**phbB Acetoacetyl-CoA reductase in Rhizobium favelukesii [W6REJ9]**

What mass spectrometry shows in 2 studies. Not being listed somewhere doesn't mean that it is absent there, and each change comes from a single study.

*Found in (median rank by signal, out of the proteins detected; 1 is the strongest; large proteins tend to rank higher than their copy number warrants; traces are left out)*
* cultured cells	#430 of 3300 (1 study)

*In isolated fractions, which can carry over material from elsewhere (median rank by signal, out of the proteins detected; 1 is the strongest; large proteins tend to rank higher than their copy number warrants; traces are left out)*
* cultured cells, membranes	#200 of 2800 (1 study)
* cultured cells, cytosol	#370 of 1800 (1 study)